## Liver membrane proteome of mice on a high-fat diet with ethanol compared with untreated mice

Mice were fed a high-fat diet and given ethanol in their drinking water, a model that combines features of alcohol-related and non-alcoholic fatty liver disease. Liver membrane proteins were extracted with detergent and captured in peptidiscs, which are short amphipathic peptides that wrap membrane proteins so they stay soluble without detergent. The discs were purified through their His tag and compared with those from untreated mice by label-free mass spectrometry.

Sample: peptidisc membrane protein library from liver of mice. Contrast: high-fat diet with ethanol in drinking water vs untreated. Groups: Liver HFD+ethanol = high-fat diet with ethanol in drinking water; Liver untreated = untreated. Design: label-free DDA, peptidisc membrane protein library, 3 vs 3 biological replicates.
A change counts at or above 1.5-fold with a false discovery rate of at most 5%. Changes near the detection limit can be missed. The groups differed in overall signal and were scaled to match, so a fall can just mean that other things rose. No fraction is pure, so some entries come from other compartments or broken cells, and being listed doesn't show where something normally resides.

Of 736 proteins compared, 111 were higher and 107 lower in “Liver HFD+ethanol” than in “Liver untreated”.

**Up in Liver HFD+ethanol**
Ctsd – Cathepsin D: 27×, 3/3 agree, q=7e-05
Hp – Haptoglobin: 23×, 3/3 agree, q=0.0009
Tcirg1 – V-type proton ATPase subunit a: 19×, 3/3 agree, q=0.0002
Myof – Myoferlin: 14×, 3/3 agree, q=0.03
Itgb2 – Integrin beta-2: 14×, 3/3 agree, q=0.003
Psmd3 – 26S proteasome non-ATPase regulatory subunit 3: 13×, 3/3 agree, q=0.003
Tmem176b – Transmembrane protein 176B: 11×, 3/3 agree, q=0.004
Lamp1 – Lysosome-associated membrane glycoprotein 1: 10×, 3/3 agree, q=0.0005
Pkm – Pyruvate kinase PKM: 9.5×, 3/3 agree, q=0.007
Grn – Progranulin: 9.3×, 3/3 agree, q=0.0009
Cybb – NADPH oxidase 2: 9.2×, 3/3 agree, q=0.007
Ganab – Neutral alpha-glucosidase AB: 9.1×, 3/3 agree, q=0.0007
Asah1 – Acid ceramidase: 8.8×, 3/3 agree, q=0.003
Napa – Alpha-soluble NSF attachment protein: 8.6×, 3/3 agree, q=0.01
Steap3 – Metalloreductase STEAP3: 7.5×, 3/3 agree, q=0.01
Pigs – GPI-anchor transamidase component PIGS: 7.1×, 3/3 agree, q=0.01
Cp – Ceruloplasmin: 6.2×, 3/3 agree, q=0.006
Apoa4 – Apolipoprotein A-IV: 6.2×, 3/3 agree, q=0.003
Enpp3 – Ectonucleotide pyrophosphatase/phosphodiesterase family member 3: 6.1×, 3/3 agree, q=0.02
Plin2 – Perilipin-2: 5×, 3/3 agree, q=0.005
Sar1a – Small COPII coat GTPase SAR1A: 4.9×, 3/3 agree, q=0.002
Ptgs1 – Prostaglandin G/H synthase 1: 4.7×, 3/3 agree, q=0.05
Cds2 – Phosphatidate cytidylyltransferase 2: 4.7×, 3/3 agree, q=0.008
H2bc1 – Histone H2B type 1-A: 4.6×, 2/2 agree, q=0.002
Ugt1a9 – UDP-glucuronosyltransferase 1A9: 4.6×, 3/3 agree, q=0.0005
Acp2 – Lysosomal acid phosphatase: 4.6×, 3/3 agree, q=0.003
Abcb1a – ATP-dependent translocase ABCB1: 4.5×, 3/3 agree, q=0.002
Prkcsh – Glucosidase 2 subunit beta: 4.3×, 3/3 agree, q=0.003
Hsd17b6 – 17-beta-hydroxysteroid dehydrogenase type 6: 4.3×, 3/3 agree, q=0.0007
Hsd17b13 – 17-beta-hydroxysteroid dehydrogenase 13: 4.2×, 3/3 agree, q=0.0004
P2rx4 – P2X purinoceptor 4: 4.1×, 3/3 agree, q=0.01
H4c1 – Histone H4: 4.1×, 3/3 agree, q=0.04
Abcg8 – ATP-binding cassette sub-family G member 8: 4.1×, 3/3 agree, q=0.0006
Cyp2d9 – Cytochrome P450 2D9: 4×, 3/3 agree, q=0.01
Ctsc – Dipeptidyl peptidase 1: 4×, 3/3 agree, q=0.01
Cd36 – Platelet glycoprotein 4: 4×, 3/3 agree, q=0.0004
Atp6v0d1 – V-type proton ATPase subunit d 1: 4×, 3/3 agree, q=0.009
Igtp – Immunity-related GTPase family M protein 3: 4×, 3/3 agree, q=0.006
Vmp1 – Vacuole membrane protein 1: 3.9×, 3/3 agree, q=0.03
Iigp1 – Interferon-inducible GTPase 1: 3.9×, 3/3 agree, q=0.009
Gnaq – Guanine nucleotide-binding protein G(q) subunit alpha: 3.7×, 3/3 agree, q=0.05
Cyp2c70 – Cytochrome P450 2C70: 3.7×, 3/3 agree, q=0.003
Atp6v0a1 – V-type proton ATPase 116 kDa subunit a 1: 3.6×, 3/3 agree, q=0.02
Gpx4 – Phospholipid hydroperoxide glutathione peroxidase GPX4: 3.6×, 3/3 agree, q=0.02
Zmpste24 – CAAX prenyl protease 1 homolog: 3.4×, 3/3 agree, q=0.007
Slc39a4 – Zinc transporter ZIP4: 3.4×, 3/3 agree, q=0.01
Mcfd2 – Multiple coagulation factor deficiency protein 2 homolog: 3.3×, 3/3 agree, q=0.01
Slc39a7 – Zinc transporter SLC39A7: 3.3×, 3/3 agree, q=0.05
Daglb – Diacylglycerol lipase-beta: 3.3×, 3/3 agree, q=0.02
Fmo5 – Flavin-containing monooxygenase 5: 3.2×, 3/3 agree, q=0.0006
Tapbp – Tapasin: 3.2×, 3/3 agree, q=0.01
Bst2 – Bone marrow stromal antigen 2: 3.2×, 3/3 agree, q=0.005
Ephx1 – Epoxide hydrolase 1: 3.2×, 3/3 agree, q=0.0004
Gng12 – Guanine nucleotide-binding protein G(I)/G(S)/G(O) subunit gamma-12: 3.2×, 3/3 agree, q=0.001
Npc1 – NPC intracellular cholesterol transporter 1: 3×, 3/3 agree, q=0.007
Cisd2 – CDGSH iron-sulfur domain-containing protein 2: 2.8×, 3/3 agree, q=0.007
Rdh9 – Cis-retinol/androgen dehydrogenase type 3: 2.7×, 3/3 agree, q=0.002
Pdia3 – Protein disulfide-isomerase A3: 2.7×, 3/3 agree, q=0.02
Glmn – Glomulin: 2.7×, 3/3 agree, q=0.008
Ermp1 – Endoplasmic reticulum metallopeptidase 1: 2.7×, 3/3 agree, q=0.02
Tm9sf2 – Transmembrane 9 superfamily member 2: 2.6×, 3/3 agree, q=0.02
Scd1 – Acyl-CoA desaturase 1: 2.6×, 3/3 agree, q=0.04
Atp11a – Phospholipid-transporting ATPase: 2.5×, 3/3 agree, q=0.04
Scarb2 – Lysosome membrane protein 2: 2.4×, 3/3 agree, q=0.007
Steap4 – Metalloreductase STEAP4: 2.4×, 3/3 agree, q=0.01
Icam1 – Intercellular adhesion molecule 1: 2.4×, 3/3 agree, q=0.007
Dhrs1 – Dehydrogenase/reductase SDR family member 1: 2.4×, 3/3 agree, q=0.005
Glmp – Glycosylated lysosomal membrane protein: 2.4×, 3/3 agree, q=0.01
Arl8a – ADP-ribosylation factor-like protein 8A: 2.3×, 3/3 agree, q=0.02
Nme1 – Nucleoside diphosphate kinase A: 2.3×, 3/3 agree, q=0.05
Pttg1ip – Pituitary tumor-transforming gene 1 protein-interacting protein: 2.2×, 3/3 agree, q=0.03
Sec22b – Vesicle-trafficking protein SEC22b: 2.2×, 3/3 agree, q=0.04
Abcg2 – Broad substrate specificity ATP-binding cassette transporter ABCG2: 2.2×, 3/3 agree, q=0.02
Hm13 – Signal peptide peptidase: 2.1×, 3/3 agree, q=0.02
Lmf1 – Lipase maturation factor 1: 2.1×, 3/3 agree, q=0.05
Tmed2 – Transmembrane emp24 domain-containing protein 2: 2.1×, 3/3 agree, q=0.03
Vcp – Transitional endoplasmic reticulum ATPase: 2×, 3/3 agree, q=0.01
Hsp90b1 – Endoplasmin: 2×, 3/3 agree, q=0.02
Scarb1 – Scavenger receptor class B member 1: 2×, 3/3 agree, q=0.04
Tmed9 – Transmembrane emp24 domain-containing protein 9: 2×, 3/3 agree, q=0.02
Ifitm3 – Interferon-induced transmembrane protein 3: 1.9×, 3/3 agree, q=0.02
Ugp2 – UTP--glucose-1-phosphate uridylyltransferase: 1.9×, 3/3 agree, q=0.02
Cd302 – CD302 antigen: 1.9×, 3/3 agree, q=0.04
Pon3 – Serum paraoxonase/lactonase 3: 1.9×, 3/3 agree, q=0.03
Cyp3a11 – Cytochrome P450 3A11: 1.6×, 3/3 agree, q=0.03
Anpep – Aminopeptidase N: 1.6×, 3/3 agree, q=0.04
Cyb5a – Cytochrome b5: 1.6×, 3/3 agree, q=0.04
Por – NADPH--cytochrome P450 reductase: 1.5×, 3/3 agree, q=0.02

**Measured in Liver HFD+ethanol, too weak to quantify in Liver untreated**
Gpnmb – Transmembrane glycoprotein NMB: 3/3 replicates
Tmem205 – Transmembrane protein 205: 3/3 replicates
Ctsb – Cathepsin B: 3/3 replicates
Tspan31 – Tetraspanin-31: 3/3 replicates
Htatip2 – Protein HTATIP2: 3/3 replicates
Cd44 – CD44 antigen: 3/3 replicates
Cd74 – H-2 class II histocompatibility antigen gamma chain: 3/3 replicates
Itgam – Integrin alpha-M: 3/3 replicates
Selenoi – Ethanolaminephosphotransferase 1: 3/3 replicates
Susd2 – Sushi domain-containing protein 2: 3/3 replicates
Serinc1 – Serine incorporator 1: 3/3 replicates
Entpd1 – Ectonucleoside triphosphate diphosphohydrolase 1: 3/3 replicates
Clca3a1 – Calcium-activated chloride channel regulator 3A-1: 3/3 replicates
Cmtm6 – CKLF-like MARVEL transmembrane domain-containing protein 6: 3/3 replicates
Cmtm4 – CKLF-like MARVEL transmembrane domain-containing protein 4: 3/3 replicates
Cfl1 – Cofilin-1: 3/3 replicates
Sigirr – Single Ig IL-1-related receptor: 3/3 replicates
Vgll1 – Transcription cofactor vestigial-like protein 1: 3/3 replicates
Nucb2 – Nucleobindin-2: 3/3 replicates
Abhd12 – Lysophosphatidylserine lipase ABHD12: 3/3 replicates
Tap1 – Antigen peptide transporter 1: 3/3 replicates
Ireb2 – Iron-responsive element-binding protein 2: 3/3 replicates
Vamp7 – Vesicle-associated membrane protein 7: 3/3 replicates

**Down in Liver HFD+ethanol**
Itga3 – Integrin alpha-3: 11×, 2/2 agree, q=0.02
Papss2 – Bifunctional 3'-phosphoadenosine 5'-phosphosulfate synthase 2: 11×, 3/3 agree, q=0.0005
Ugt1a2 – UDP-glucuronosyltransferase 1-2: 10×, 3/3 agree, q=3e-05
Letm1 – Mitochondrial proton/calcium exchanger protein: 9.9×, 3/3 agree, q=0.0001
Gnmt – Glycine N-methyltransferase: 6.9×, 3/3 agree, q=0.0006
Aup1 – Lipid droplet-regulating VLDL assembly factor AUP1: 6.4×, 3/3 agree, q=0.001
Nufip1 – FMR1-interacting protein NUFIP1: 4.9×, 2/2 agree, q=0.01
Rdh11 – Retinol dehydrogenase 11: 4.4×, 3/3 agree, q=0.007
Taok2 – non-specific serine/threonine protein kinase: 4.2×, 3/3 agree, q=0.0002
Apoa1 – Apolipoprotein A-I: 3.6×, 3/3 agree, q=0.0009
Ass1 – Argininosuccinate synthase: 3.4×, 3/3 agree, q=0.008
Aldh1l1 – Cytosolic 10-formyltetrahydrofolate dehydrogenase: 3.4×, 3/3 agree, q=0.006
Abca6 – ATP-binding cassette sub-family A member 6: 3.2×, 3/3 agree, q=0.007
Mat1a – S-adenosylmethionine synthase isoform type-1: 3.2×, 3/3 agree, q=0.002
Asl – Argininosuccinate lyase: 3.2×, 3/3 agree, q=0.002
Rmdn3 – Regulator of microtubule dynamics protein 3: 3.1×, 3/3 agree, q=0.03
Prdx2 – Peroxiredoxin-2: 3.1×, 3/3 agree, q=0.002
Dnajb9 – DnaJ homolog subfamily B member 9: 3.1×, 2/2 agree, q=0.05
Sh3bgrl2 – SH3 domain-binding glutamic acid-rich-like protein 2: 3.1×, 3/3 agree, q=0.003
Chchd2 – Coiled-coil-helix-coiled-coil-helix domain-containing protein 2: 3×, 3/3 agree, q=0.02
Pdzk1 – Na(+)/H(+) exchange regulatory cofactor NHE-RF3: 2.9×, 3/3 agree, q=0.008
Rps12 – Small ribosomal subunit protein eS12: 2.8×, 2/2 agree, q=0.04
Hmcn2 – Hemicentin-2: 2.8×, 3/3 agree, q=0.003
Rpl15 – Large ribosomal subunit protein eL15: 2.8×, 3/3 agree, q=0.04
Tpm1 – Tropomyosin 1, alpha: 2.7×, 3/3 agree, q=0.008
Gpx1 – Glutathione peroxidase 1: 2.7×, 3/3 agree, q=0.009
Enpp1 – Ectonucleotide pyrophosphatase/phosphodiesterase family member 1: 2.7×, 3/3 agree, q=0.01
Ugt2b1 – UDP-glucuronosyltransferase: 2.7×, 3/3 agree, q=0.01
Nyx – Nyctalopin: 2.6×, 3/3 agree, q=0.02
Mrc1 – Macrophage mannose receptor 1: 2.6×, 3/3 agree, q=0.009
Bhmt – Betaine--homocysteine S-methyltransferase 1: 2.6×, 3/3 agree, q=0.007
Elovl7 – Very long chain fatty acid elongase 7: 2.5×, 3/3 agree, q=0.02
Arg1 – Arginase-1: 2.5×, 3/3 agree, q=0.006
Lrp1 – Prolow-density lipoprotein receptor-related protein 1: 2.5×, 3/3 agree, q=0.04
P2ry12 – P2Y purinoceptor 12: 2.5×, 3/3 agree, q=0.05
Barhl2 – BarH-like 2 homeobox protein: 2.5×, 3/3 agree, q=0.02
Q9D7E4 – UPF0449 protein C19orf25 homolog: 2.5×, 3/3 agree, q=0.007
Ndufb4 – NADH dehydrogenase [ubiquinone] 1 beta subcomplex subunit 4: 2.5×, 3/3 agree, q=0.003
Rdh16 – Retinol dehydrogenase 16: 2.4×, 3/3 agree, q=0.01
Pklr – Pyruvate kinase PKLR: 2.4×, 3/3 agree, q=0.001
Cyb5r3 – NADH-cytochrome b5 reductase 3: 2.4×, 3/3 agree, q=0.002
Cyp51a1 – Lanosterol 14-alpha demethylase: 2.4×, 2/2 agree, q=0.05
Gstz1 – Maleylacetoacetate isomerase: 2.4×, 3/3 agree, q=0.02
Ndufs5 – NADH dehydrogenase [ubiquinone] iron-sulfur protein 5: 2.4×, 3/3 agree, q=0.006
Nipsnap1 – Protein NipSnap homolog 1: 2.3×, 3/3 agree, q=0.009
Thoc3 – THO complex subunit 3: 2.3×, 3/3 agree, q=0.02
Mtatp8 – ATP synthase F(0) complex subunit 8: 2.3×, 3/3 agree, q=0.01
Adamts1 – A disintegrin and metalloproteinase with thrombospondin motifs 1: 2.3×, 3/3 agree, q=0.003
Mtarc1 – Mitochondrial amidoxime-reducing component 1: 2.2×, 3/3 agree, q=0.003
Dazap2 – DAZ-associated protein 2: 2.2×, 3/3 agree, q=0.02
Q9CR55 – UPF0547 protein C16orf87 homolog: 2.2×, 3/3 agree, q=0.009
Uqcr10 – Cytochrome b-c1 complex subunit 9: 2.2×, 3/3 agree, q=0.003
Ugt3a2 – UDP-glucuronosyltransferase 3A2: 2.2×, 3/3 agree, q=0.02
Ndufaf4 – NADH dehydrogenase [ubiquinone] 1 alpha subcomplex assembly factor 4: 2.1×, 3/3 agree, q=0.02
Phb1 – Prohibitin 1: 2.1×, 3/3 agree, q=0.05
Nle1 – Notchless protein homolog 1: 2.1×, 3/3 agree, q=0.04
Mtx1 – Metaxin-1: 2×, 3/3 agree, q=0.03
Uqcrb – Cytochrome b-c1 complex subunit 7: 2×, 3/3 agree, q=0.006
Phb2 – Prohibitin-2: 2×, 3/3 agree, q=0.02
Depdc5 – GATOR1 complex protein DEPDC5: 2×, 3/3 agree, q=0.007
Gapdh – Glyceraldehyde-3-phosphate dehydrogenase: 2×, 3/3 agree, q=0.01
Acsl1 – Long-chain-fatty-acid--CoA ligase 1: 2×, 3/3 agree, q=0.008
Awat2 – Acyl-CoA wax alcohol acyltransferase 2: 2×, 3/3 agree, q=0.008
Prdx1 – Peroxiredoxin-1: 2×, 3/3 agree, q=0.02
Cyb5b – Cytochrome b5 type B: 1.9×, 3/3 agree, q=0.02
Atp5c1 – ATP synthase subunit gamma: 1.9×, 3/3 agree, q=0.005
Nobox – Homeobox protein NOBOX: 1.9×, 3/3 agree, q=0.009
Slc25a22 – Mitochondrial glutamate carrier 1: 1.9×, 3/3 agree, q=0.04
Ndufa6 – NADH dehydrogenase [ubiquinone] 1 alpha subcomplex subunit 6: 1.9×, 3/3 agree, q=0.01
Mtco2 – Cytochrome c oxidase subunit 2: 1.9×, 3/3 agree, q=0.02
Slc35b2 – Adenosine 3'-phospho 5'-phosphosulfate transporter 1: 1.9×, 3/3 agree, q=0.007
Ebf2 – Transcription factor COE2: 1.9×, 3/3 agree, q=0.009
Naaladl1 – Aminopeptidase NAALADL1: 1.9×, 3/3 agree, q=0.01
Eef1a1 – Elongation factor 1-alpha 1: 1.9×, 3/3 agree, q=0.04
Ndufa11 – NADH dehydrogenase [ubiquinone] 1 alpha subcomplex subunit 11: 1.8×, 3/3 agree, q=0.01
Coil – Coilin: 1.8×, 3/3 agree, q=0.006
Noto – Homeobox protein notochord: 1.8×, 3/3 agree, q=0.02
Gulp1 – PTB domain-containing engulfment adapter protein 1: 1.8×, 3/3 agree, q=0.04
Pth1r – Parathyroid hormone/parathyroid hormone-related peptide receptor: 1.8×, 3/3 agree, q=0.01
Fasn – Fatty acid synthase: 1.8×, 3/3 agree, q=0.02
Nkg7 – Protein NKG7: 1.8×, 3/3 agree, q=0.02
Atp5a1 – ATP synthase subunit alpha: 1.8×, 3/3 agree, q=0.01
Ackr3 – Atypical chemokine receptor 3: 1.8×, 3/3 agree, q=0.02
Ncoa3 – Nuclear receptor coactivator 3: 1.8×, 3/3 agree, q=0.02
Akt3 – RAC-gamma serine/threonine-protein kinase: 1.8×, 3/3 agree, q=0.03
H2ax – Histone H2AX: 1.8×, 3/3 agree, q=0.02
Glis2 – Zinc finger protein GLIS2: 1.8×, 3/3 agree, q=0.02
Cyp2e1 – Cytochrome P450 2E1: 1.7×, 3/3 agree, q=0.02
Mafb – Transcription factor MafB: 1.7×, 3/3 agree, q=0.05
Ndufa8 – NADH dehydrogenase [ubiquinone] 1 alpha subcomplex subunit 8: 1.7×, 3/3 agree, q=0.03
Etnppl – Ethanolamine-phosphate phospho-lyase: 1.7×, 3/3 agree, q=0.01
Acsl5 – Long-chain-fatty-acid--CoA ligase 5: 1.7×, 3/3 agree, q=0.01
Ndufa12 – NADH dehydrogenase [ubiquinone] 1 alpha subcomplex subunit 12: 1.7×, 3/3 agree, q=0.01
Col6a5 – Collagen alpha-5(VI) chain: 1.7×, 3/3 agree, q=0.03
Scn9a – Sodium channel protein type 9 subunit alpha: 1.6×, 3/3 agree, q=0.01
Cplx3 – Complexin-3: 1.6×, 3/3 agree, q=0.03
Ndufa7 – NADH dehydrogenase [ubiquinone] 1 alpha subcomplex subunit 7: 1.6×, 3/3 agree, q=0.04
Ftcd – Formimidoyltransferase-cyclodeaminase: 1.6×, 3/3 agree, q=0.02
Ctnnd1 – Catenin delta-1: 1.6×, 3/3 agree, q=0.03
Gpr119 – Glucose-dependent insulinotropic receptor: 1.6×, 3/3 agree, q=0.05
Cox6b1 – Cytochrome c oxidase subunit 6B1: 1.6×, 3/3 agree, q=0.03
Mtarc2 – Mitochondrial amidoxime reducing component 2: 1.6×, 3/3 agree, q=0.04
Cog2 – Conserved oligomeric Golgi complex subunit 2: 1.6×, 3/3 agree, q=0.01
Akirin2 – Akirin-2: 1.6×, 3/3 agree, q=0.04
Ndufc2 – NADH dehydrogenase [ubiquinone] 1 subunit C2: 1.6×, 3/3 agree, q=0.04
Ugt2b17 – UDP-glucuronosyltransferase 2B17: 1.5×, 3/3 agree, q=0.05
Ndufa5 – NADH dehydrogenase [ubiquinone] 1 alpha subcomplex subunit 5: 1.5×, 3/3 agree, q=0.04

The increases are dominated by lysosomal proteins (cathepsins D and B, Lamp1, Acp2, Asah1, progranulin) and by myeloid markers (Itgam, Itgb2, Cybb, Cd74, Cd44, Gpnmb), which points to more or more activated macrophages. Part of the change may therefore reflect a shift in cell composition rather than altered hepatocytes. The lipid-droplet protein Plin2 rises, while hepatocyte enzymes of methionine metabolism (Gnmt, Mat1a) and the urea cycle (Ass1, Asl) fall; because diet and ethanol were given together, their separate effects cannot be told apart.